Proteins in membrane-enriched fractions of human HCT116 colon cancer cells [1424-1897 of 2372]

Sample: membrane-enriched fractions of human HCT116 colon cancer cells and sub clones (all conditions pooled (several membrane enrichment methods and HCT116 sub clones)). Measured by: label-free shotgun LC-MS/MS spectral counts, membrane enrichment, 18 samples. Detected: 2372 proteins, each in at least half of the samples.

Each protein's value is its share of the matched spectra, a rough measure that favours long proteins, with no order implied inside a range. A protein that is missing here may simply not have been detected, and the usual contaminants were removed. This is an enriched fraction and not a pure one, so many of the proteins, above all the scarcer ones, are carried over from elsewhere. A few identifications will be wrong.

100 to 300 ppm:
ABHD12
ACO2
ACP1
ACSF3
ADSL
ADSS2
AGPAT1
AIP
ALG1
APEH
ARHGAP18
ATL2
BID
CACYBP
CALU
CAMK2D
CARM1
CARS1
CD97
CLASP1
CORO1B
CSDE1
CSNK1A1
DDX51
DDX52
DNAJC13
DR1
DYNC1LI1
DYNC1LI2
EDC4
EEF1A2
EHD1
EHD2
EI24
EIF5
EPB41L2
ERC1
ETF1
FKBP8
FLII
FRAS1
GALNT1
GHDC
GNL1
GRSF1
H1-0
HDGFL2
HIGD2A
HINT2
HNRNPLL
HSPA1L
IMP3
IPO7
ITPR2
LPCAT4
MGST1
MRPL23
MRPL37
MRPS14
MRPS23
MRPS7
MSLN
MTCH1
MTOR
NOC4L
NOL11
NOM1
OSBPL3
PAFAH1B3
PALM
PDPR
PIGG
PITRM1
PLP2
PNO1
POP1
PPP3CA
PPP6R3
PRPF4B
PSMD4
PSMG2
PTDSS1
PTPMT1
PUS1
RAP1B
RBM26
RFC5
RMND1
RRAS2
SDF4
SEC11A
SEC31A
SGPP1
SLC1A4
SLC35F2
SLC44A2
SLMAP
SMARCC2
SMNDC1
SNRPB
SNX2
SQSTM1
SRD5A3
SRSF8
SSBP1
STAU1
STX3
SUCLA2
TACSTD2
TEX10
TEX264
TNFRSF10B
TOMM22
TRIM72
TRMT10C
TSPAN3
TST
TWF1
UTP20
VIRMA
VKORC1L1
VRK1
WDR5
WDR74
XAB2
XPNPEP1
YARS2
ZDHHC6

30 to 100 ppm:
AATF
ACAA1
ACO1
ACOT7
ACSL1
ADIRF
AK1
AKAP8L
AKR7A2/AKR7A3
AMFR
ANO1
ANP32E
ANXA7
AP3S1
ARF5
ARHGAP1
ARHGEF2
ARL1
ARMCX3
ASAH1
ASCC3
ATP1A3
ATP6V1A
ATP6V1E1
ATXN2L
BAIAP2
BUD31
BZW1_HUMAN
C11orf98
CACNA2D2
CAPN2
CARD19
CBX5
CCAR1
CD55
CHMP5
CHORDC1
CLCN7
CLDN3
CLPX
CLTA
CLU
CLUH
CMAS
CNNM3
CNPY2
COIL
CPNE7
CPS1
CPT2
CRNKL1
CRYZ
CSNK2A3
CSTF3
CTNNBL1
CTPS1
CTSB
CUL1
CYB5A
CYBA
DAG1
DCAF13
DCTN1
DCTN2
DCUN1D3
DDR1
DDT
DDX10
DDX28
DDX39A
DDX56
DERL1
DIAPH1
DNAJB6
DNAJC7
DNAJC8
DPP3
DPY30
DSTN
ECH1
ECI1
ECI2
ECSIT
EDF1
EEF1E1
EFHD2
EIF3D
EIF3F
EIF3G
EIF3H
EIF3K
EIF3M
EIF4B
EMC2
EMC4
EMC7
ETHE1
EXD2
FAM129B
FANCI
FBXL20
FH
FIS1
FKBP3
FNDC3A
FXR2
FZD6
FZD7
GAPVD1
GBA
GLCE
GLRX3
GNG5
GNS
GOLGA7
GOLGB1
GOLPH3
GORASP2
GPR89A
GRB2
GSS
GTF2F1
GTF3C3
HAT1
HMGN3
HMOX1
HRAS
HSPA4L
HTATIP2
IDH2
IK
IKBIP
IMPA1
INTS1
IST1
KIDINS220
L1CAM
LAMTOR2
LARP1
LARP4
LASP1
LCLAT1
LIG3
LLGL2
LRRC1
LRRC8A
LRRC8E
LRRFIP1
LSG1
LSM14A
MAIP1
MAP7
MCAM
MCM5
ME2
MED12
MMGT1
MPP7
MRGBP
MRPL1
MRPL10
MRPL13
MRPL19
MRPL2
MRPL24
MRPL48
MRPL49
MRPL50
MRPL9
MRPS18B
MRPS25
MRPS26
MRPS35
MRPS6
MSI2
MST1R
MTA2
MTHFS
MTPAP
MYCBP
MYO5A
NAMPT
NAPA
NCAPD2
NDRG1
NDUFA6
NDUFAB1
NELFB
NENF
NFXL1
NLN
NOB1
NOP9
NPM3
NRAS
NSA2
NSUN2
NUCKS1
NUP107
NUP133
NUP160
NUP205
OAS3
OGA
PABPN1
PAFAH1B1
PALD1
PALLD
PAPSS1
PARN
PCMT1
PDLIM7
PDZD8
PHC2
PHF5A
PHF6
PIGK
PIGT
PITPNB
PLCB3
PLPP2
PLSCR1
POLR1A/POLR3A
POLR1B
POLR1E
POLR2A
POLR2C
POLR2E
PPFIBP1
PPME1
PPP2R5D
PRKRA
PRPS1
PRRC1
PRRC2A
PSMD7
PTMA
RAB11FIP1
RAB25
RAB31
RAB3D
RAB3GAP1
RAB43
RAB5A
RAB5B
RABGGTA
RAC2
RBM12B
RFC1
RMDN3
RNF213
RNMT
RO60
RPRD1A
RPRD1B
RRP9
S100A13
SDC4
SDHB
SEC23A
SEPTIN11
SIN3A
SLC25A19
SLC27A4
SLC29A1
SLC30A1
SLC30A6
SLC30A9
SLC33A1
SLC7A1
SLTM
SMARCA1
SMIM20
SMU1
SNRPB2
SNRPE
SNTB2
SNX3
SOD1
SPRYD7
SRP54
SRP72
STING1
STK24
STK3
STRBP
STX10
STX18
STX4
STX5
SUMF2
SUN2
SURF1
SYT1
TBCA
TERF2
THOC2
THYN1
TIMM21
TIMM23
TIMM9
TMED5
TMEM106B
TMEM123
TMEM126B
TMEM167A
TMEM205
TMEM245
TMEM68
TMEM87A
TMOD3
TMTC3
TOMM34
TOP2A
TOR1AIP2
TRMT112
TRPM4
TSPAN14
TSPAN6
TTI1
TTN
TUBB4A
U2AF1
UBA2
UBA6
UBAC2
UBE2I
UBE2K
UBR5
UCHL5
UQCC2
URB2
UTP4
UTRN
VPS13C
VTI1B
VWA8
WARS1
WDR43
WDR75
WLS
XPNPEP3
YIPF5
YKT6
ZC3H15
ZNF638